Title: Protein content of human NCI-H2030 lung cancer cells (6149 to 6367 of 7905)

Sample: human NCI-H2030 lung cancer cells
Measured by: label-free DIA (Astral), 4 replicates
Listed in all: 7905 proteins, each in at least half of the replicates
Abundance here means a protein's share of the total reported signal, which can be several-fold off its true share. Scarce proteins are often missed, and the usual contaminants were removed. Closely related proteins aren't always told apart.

Receptor-type tyrosine-protein phosphatase gamma (PTPRG): 4.5 ppm; Neuronal cell adhesion molecule (NRCAM): 4.5 ppm; ATPase family AAA domain-containing protein 2B (ATAD2B): 4.5 ppm; Centromere protein K (CENPK): 4.5 ppm; Coordinator of PRMT5 and differentiation stimulator (COPRS): 4.5 ppm; Centriole and centriolar satellite protein OFD1 (OFD1): 4.5 ppm; E3 SUMO-protein ligase ZBED1 (ZBED1): 4.5 ppm; TBC1 domain family member 4 (TBC1D4): 4.5 ppm; Dystroglycan 1 (DAG1): 4.5 ppm; Diacylglycerol kinase eta (DGKH): 4.5 ppm; Protein C-ets-1 (ETS1): 4.5 ppm, seen in 3 of 4.
KAT8 regulatory NSL complex subunit 3 (KANSL3): 4.5 ppm; Dihydropyrimidinase-related protein 4 (DPYSL4): 4.5 ppm; Nuclear factor of activated T-cells, cytoplasmic 3 (NFATC3): 4.5 ppm; OCIA domain-containing protein 2 (OCIAD2): 4.5 ppm; Mesoderm induction early response protein 1 (MIER1): 4.5 ppm; tRNA-dihydrouridine(16/17) synthase [NAD(P)(+)]-like (DUS1L): 4.5 ppm; Enhancer of polycomb homolog 1 (EPC1): 4.5 ppm; RNA-binding E3 ubiquitin-protein ligase MEX3C (MEX3C): 4.5 ppm; Vacuolar ATPase assembly integral membrane protein VMA21 (VMA21): 4.4 ppm, seen in 2 of 4; Ubiquitin-like protein 3 (UBL3): 4.4 ppm; FERM, ARHGEF and pleckstrin domain-containing protein 2 (FARP2): 4.4 ppm.
Fanconi anemia group A protein (FANCA): 4.4 ppm; Protein-lysine N-methyltransferase EEF2KMT (EEF2KMT): 4.4 ppm; WD repeat-containing protein 48 (WDR48): 4.4 ppm, seen in 3 of 4; Testis development-related protein (TDRP): 4.4 ppm; Mitochondrial transcription rescue factor 1 (MTRES1): 4.4 ppm; Glycosylated lysosomal membrane protein (GLMP): 4.4 ppm; Membrane-bound glycerophospholipid O-acyltransferase 2 (MBOAT2): 4.4 ppm; DmX-like protein 1 (DMXL1): 4.4 ppm; RWD domain-containing protein 2B (RWDD2B): 4.4 ppm; Mitogen-activated protein kinase kinase kinase 6 (MAP3K6): 4.4 ppm; Sterol regulatory element-binding protein cleavage-activating protein (SCAP): 4.4 ppm.
Transmembrane protein 120B (TMEM120B): 4.4 ppm, seen in 3 of 4; Probable helicase with zinc finger domain (HELZ): 4.4 ppm; Metal cation symporter ZIP8 (SLC39A8): 4.4 ppm; Sushi domain-containing protein 2 (SUSD2): 4.4 ppm; N6-Methyl-AMP deaminase (MAPDA): 4.4 ppm; Mitogen-activated protein kinase 12 (MAPK12): 4.4 ppm; U8 snoRNA-decapping enzyme (NUDT16): 4.4 ppm; Integral membrane protein GPR180 (GPR180): 4.4 ppm, seen in 2 of 4; Protein O-linked-mannose beta-1,4-N-acetylglucosaminyltransferase 2 (POMGNT2): 4.4 ppm; BCL-6 corepressor (BCOR): 4.4 ppm; Signal peptide peptidase-like 2A (SPPL2A): 4.4 ppm.
Baculoviral IAP repeat-containing protein 5 (BIRC5): 4.4 ppm; Glutathione hydrolase 7 (GGT7): 4.4 ppm; Erythroid differentiation-related factor 1 (EDRF1): 4.4 ppm; Cell division cycle 7-related protein kinase (CDC7): 4.4 ppm; E3 ubiquitin-protein ligase SMURF2 (SMURF2): 4.4 ppm; RNA-binding region-containing protein 3 (RNPC3): 4.4 ppm; Glucocorticoid modulatory element-binding protein 2 (GMEB2): 4.4 ppm; Deoxyribonuclease TATDN3 (TATDN3): 4.4 ppm; Peroxisomal carnitine O-octanoyltransferase (CROT): 4.4 ppm; Ribosomal protein S6 kinase alpha-4 (RPS6KA4): 4.4 ppm; GRB10-interacting GYF protein 1 (GIGYF1): 4.4 ppm.
Proline-rich protein 3 (PRR3): 4.4 ppm; Tyrosine-protein phosphatase non-receptor type 13 (PTPN13): 4.4 ppm; Intermembrane lipid transfer protein VPS13D (VPS13D): 4.4 ppm; Tyrosine-protein kinase ABL1 (ABL1): 4.4 ppm; rRNA methyltransferase 2, mitochondrial (MRM2): 4.4 ppm, seen in 3 of 4; Zinc fingers and homeoboxes protein 3 (ZHX3): 4.4 ppm; Nuclear autoantigen Sp-100 (SP100): 4.4 ppm; mRNA decay activator protein ZFP36L2 (ZFP36L2): 4.4 ppm; Polypeptide N-acetylgalactosaminyltransferase 1 (GALNT1): 4.3 ppm; SAC3 domain-containing protein 1 (SAC3D1): 4.3 ppm; Transcription factor Dp-1 (TFDP1): 4.3 ppm.
Transcription initiation factor TFIID subunit 3 (TAF3): 4.3 ppm; CBY1-interacting BAR domain-containing protein 1 (CIBAR1): 4.3 ppm; Monoacylglycerol lipase ABHD6 (ABHD6): 4.3 ppm; NADH dehydrogenase (ubiquinone) complex I, assembly factor 6 (NDUFAF6): 4.3 ppm; PHD finger protein 20 (PHF20): 4.3 ppm; Leucine-rich repeat protein 1 (LRR1): 4.3 ppm; Nuclear receptor subfamily 4 group A member 3 (NR4A3): 4.3 ppm; KICSTOR complex protein ITFG2 (ITFG2): 4.3 ppm; M-phase inducer phosphatase 2 (CDC25B): 4.3 ppm; Palmitoyltransferase ZDHHC20 (ZDHHC20): 4.3 ppm; Polypeptide N-acetylgalactosaminyltransferase 14 (GALNT14): 4.3 ppm.
Metal transporter CNNM4 (CNNM4): 4.3 ppm; Protein fem-1 homolog B (FEM1B): 4.3 ppm; Short-chain dehydrogenase/reductase 3 (DHRS3): 4.3 ppm; BBSome complex member BBS4 (BBS4): 4.3 ppm; FAD-dependent oxidoreductase domain-containing protein 2 (FOXRED2): 4.3 ppm; Coiled-coil domain-containing protein 186 (CCDC186): 4.3 ppm; N-acetylglucosamine-1-phosphotransferase subunit gamma (GNPTG): 4.3 ppm; Amyloid protein-binding protein 2 (APPBP2): 4.3 ppm; Dedicator of cytokinesis protein 9 (DOCK9): 4.3 ppm; Protein angel homolog 1 (ANGEL1): 4.3 ppm; Leucine-rich repeat-containing protein 14 (LRRC14): 4.3 ppm.
Phosphatidylinositol 3,4,5-trisphosphate 3-phosphatase and dual-specificity protein phosphatase PTEN (PTEN): 4.3 ppm; Decapping and exoribonuclease protein (DXO): 4.3 ppm, seen in 3 of 4; Serine/threonine-protein kinase PDIK1L (PDIK1L): 4.3 ppm, seen in 2 of 4; 2-oxoglutarate and iron-dependent oxygenase domain-containing protein 3 (OGFOD3): 4.3 ppm; Ecotropic viral integration site 5 protein homolog (EVI5): 4.2 ppm; Protein angel homolog 2 (ANGEL2): 4.2 ppm; FERM domain-containing protein 8 (FRMD8): 4.2 ppm; Proton-coupled zinc antiporter SLC30A9, mitochondrial (SLC30A9): 4.2 ppm, seen in 3 of 4; SIN3-HDAC complex-associated factor (SINHCAF): 4.2 ppm; Protein HID1 (HID1): 4.2 ppm; CCR4-NOT transcription complex subunit 6 (CNOT6): 4.2 ppm, seen in 3 of 4.
Acyl-coenzyme A diphosphatase FITM2 (FITM2): 4.2 ppm; ELMO domain-containing protein 2 (ELMOD2): 4.2 ppm; Tetraspanin-6 (TSPAN6): 4.2 ppm; General transcription factor IIH subunit 2-like protein (GTF2H2C): 4.2 ppm, seen in 3 of 4; NADH dehydrogenase [ubiquinone] 1 beta subcomplex subunit 1 (NDUFB1): 4.2 ppm; DNA-directed RNA polymerase III subunit RPC10 (POLR3K): 4.2 ppm, seen in 3 of 4; TBC1 domain family member 22B (TBC1D22B): 4.2 ppm; F-box/LRR-repeat protein 6 (FBXL6): 4.2 ppm; Separin (ESPL1): 4.2 ppm; Calpain-5 (CAPN5): 4.2 ppm; GEM-interacting protein (GMIP): 4.2 ppm.
Uncharacterized protein KIAA0930 (KIAA0930): 4.2 ppm; Coiled-coil domain-containing protein 174 (CCDC174): 4.2 ppm; Protein BEX2 (BEX2/BEX1): 4.2 ppm, seen in 2 of 4; Zinc fingers and homeoboxes protein 2 (ZHX2): 4.2 ppm; LYR motif-containing protein 2 (LYRM2): 4.2 ppm, seen in 3 of 4; Choline/ethanolaminephosphotransferase 1 (CEPT1): 4.1 ppm; Dermatan-sulfate epimerase (DSE): 4.1 ppm; Endonuclease 8-like 2 (NEIL2): 4.1 ppm; Adenine nucleotide translocase lysine N-methyltransferase (ANTKMT): 4.1 ppm, seen in 3 of 4; Putative methyltransferase NSUN7 (NSUN7): 4.1 ppm, seen in 3 of 4; Putative Polycomb group protein ASXL2 (ASXL2): 4.1 ppm.
Protein mono-ADP-ribosyltransferase PARP14 (PARP14): 4.1 ppm, seen in 2 of 4; Cerebral cavernous malformations 2 protein (CCM2): 4.1 ppm; Cyclic AMP-dependent transcription factor ATF-1 (ATF1): 4.1 ppm; Telomeric repeat-binding factor 1 (TERF1): 4.1 ppm; Aldehyde dehydrogenase X, mitochondrial (ALDH1B1): 4.1 ppm; Polyamine-modulated factor 1 (PMF1): 4.1 ppm, seen in 2 of 4; Alpha-ketoglutarate-dependent dioxygenase alkB homolog 4 (ALKBH4): 4.1 ppm; RAD51-associated protein 1 (RAD51AP1): 4.1 ppm, seen in 3 of 4; Ankyrin repeat domain-containing protein 11 (ANKRD11): 4.1 ppm; Microspherule protein 1 (MCRS1): 4.1 ppm; Glucose-induced degradation protein 8 homolog (GID8): 4.1 ppm.
Constitutive coactivator of PPAR-gamma-like protein 2 (FAM120C): 4.1 ppm; Zinc finger protein 121 (ZNF121): 4.1 ppm; E3 ISG15--protein ligase HERC5 (HERC5): 4.1 ppm, seen in 3 of 4; Syndecan-1 (SDC1): 4.1 ppm; Target of rapamycin complex 2 subunit MAPKAP1 (MAPKAP1): 4.1 ppm, seen in 3 of 4; Metalloendopeptidase OMA1, mitochondrial (OMA1): 4.1 ppm; CDK5 and ABL1 enzyme substrate 1 (CABLES1): 4.1 ppm; PHD finger protein 1 (PHF1): 4.1 ppm; Sorting nexin-11 (SNX11): 4.1 ppm; WASH complex subunit 2A (WASHC2A): 4.1 ppm; Vacuolar protein sorting-associated protein 8 homolog (VPS8): 4.1 ppm.
Transmembrane protein 120A (TMEM120A): 4.1 ppm; Formylglycine-generating enzyme (SUMF1): 4.1 ppm; Denticleless protein homolog (DTL): 4.1 ppm; Mitogen-activated protein kinase 7 (MAPK7): 4.1 ppm; PRELI domain containing protein 3B (PRELID3B): 4.1 ppm; Inositol polyphosphate-5-phosphatase A (INPP5A): 4.1 ppm; Tectonic-like complex member MKS1 (MKS1): 4.1 ppm; BTB/POZ domain-containing protein KCTD6 (KCTD6): 4.1 ppm; Activated CDC42 kinase 1 (TNK2): 4 ppm; Ganglioside-induced differentiation-associated protein 2 (GDAP2): 4 ppm; Neurabin-1 (PPP1R9A): 4 ppm.
ATR-interacting protein (ATRIP): 4 ppm; Plexin-A1 (PLXNA1): 4 ppm; Tetratricopeptide repeat protein 7A (TTC7A): 4 ppm; DDB1- and CUL4-associated factor 15 (DCAF15): 4 ppm, seen in 3 of 4; Transducin-like enhancer protein 1 (TLE1): 4 ppm; Dolichol kinase (DOLK): 4 ppm; Ankyrin repeat domain-containing protein 27 (ANKRD27): 4 ppm; AMMECR1-like protein (AMMECR1L): 4 ppm; DNA excision repair protein ERCC-5 (ERCC5): 4 ppm; Ankyrin repeat and SOCS box protein 1 (ASB1): 4 ppm; Calcium release-activated calcium channel protein 1 (ORAI1): 4 ppm.
Sphingomyelin phosphodiesterase 2 (SMPD2): 4 ppm; Translation initiation factor IF-3, mitochondrial (MTIF3): 4 ppm; GATOR2 complex protein WDR24 (WDR24): 4 ppm; Synaptojanin-2 (SYNJ2): 4 ppm; Kelch repeat and BTB domain-containing protein 4 (KBTBD4): 4 ppm; F-box/LRR-repeat protein 20 (FBXL20): 3.9 ppm; Nucleic acid dioxygenase ALKBH1 (ALKBH1): 3.9 ppm; Inositol polyphosphate 4-phosphatase type II (INPP4B): 3.9 ppm; Roquin-1 (RC3H1): 3.9 ppm; Wee1-like protein kinase (WEE1): 3.9 ppm; Transcription initiation factor TFIID subunit 8 (TAF8): 3.9 ppm.
Uncharacterized protein C15orf39 (C15orf39): 3.9 ppm; PR domain zinc finger protein 10 (PRDM10): 3.9 ppm; Cytochrome b5 reductase 4 (CYB5R4): 3.9 ppm; V-type proton ATPase subunit d 2 (ATP6V0D2): 3.9 ppm, seen in 3 of 4; NF-kappa-B inhibitor epsilon (NFKBIE): 3.9 ppm; WD repeat-containing protein WRAP73 (WRAP73): 3.9 ppm; Zinc finger Y-chromosomal protein (ZFY/ZFX): 3.9 ppm; Ras-related protein Rab-3A (RAB3A): 3.9 ppm; Arginine-hydroxylase NDUFAF5, mitochondrial (NDUFAF5): 3.9 ppm; WD and tetratricopeptide repeats protein 1 (WDTC1): 3.9 ppm; GPN-loop GTPase 3 (GPN3): 3.9 ppm.
Zinc transporter 6 (SLC30A6): 3.9 ppm; Zinc finger and BTB domain-containing protein 9 (ZBTB9): 3.9 ppm; E3 SUMO-protein ligase PIAS2 (PIAS2): 3.9 ppm, seen in 3 of 4; Serine/threonine-protein kinase LMTK2 (LMTK2): 3.9 ppm; Breast cancer metastasis-suppressor 1-like protein (BRMS1L): 3.9 ppm; Patatin-like phospholipase domain-containing protein 2 (PNPLA2): 3.9 ppm, seen in 3 of 4; Protein unc-119 homolog A (UNC119): 3.9 ppm; Phosphatidylinositol 4-kinase type 2-beta (PI4K2B): 3.9 ppm; Death-associated protein kinase 1 (DAPK1): 3.9 ppm; CAAX prenyl protease 2 (RCE1): 3.8 ppm; Dickkopf-related protein 1 (DKK1): 3.8 ppm, seen in 2 of 4.
RNA exonuclease 1 homolog (REXO1): 3.8 ppm; RAB6-interacting golgin (GORAB): 3.8 ppm; Iron-sulfur cluster transfer protein NUBPL (NUBPL): 3.8 ppm; MAGUK p55 subfamily member 2 (MPP2): 3.8 ppm; Semaphorin-4C (SEMA4C): 3.8 ppm; CMP-N-acetylneuraminate-beta-galactosamide-alpha-2,3-sialyltransferase 2 (ST3GAL2): 3.8 ppm; E3 ubiquitin-protein ligase TRIM37 (TRIM37): 3.8 ppm; Succinate dehydrogenase assembly factor 1, mitochondrial (SDHAF1): 3.8 ppm; Disheveled-associated activator of morphogenesis 1 (DAAM1): 3.8 ppm; Hamartin (TSC1): 3.8 ppm; Armadillo repeat-containing X-linked protein 5 (ARMCX5): 3.8 ppm.
Prostaglandin reductase 3 (PTGR3): 3.8 ppm; TBC1 domain family member 31 (TBC1D31): 3.8 ppm; Kelch-like protein 7 (KLHL7): 3.8 ppm; Signal-induced proliferation-associated 1-like protein 3 (SIPA1L3): 3.8 ppm; Autophagy-related protein 13 (ATG13): 3.8 ppm; E3 ubiquitin-protein ligase TRIM32 (TRIM32): 3.8 ppm; Putative RNA-binding protein 15B (RBM15B): 3.8 ppm; Integrator complex subunit 15 (INTS15): 3.8 ppm; DNA repair protein RAD51 homolog 2 (RAD51B): 3.8 ppm; Guanine nucleotide-binding protein subunit alpha-12 (GNA12): 3.8 ppm, seen in 3 of 4.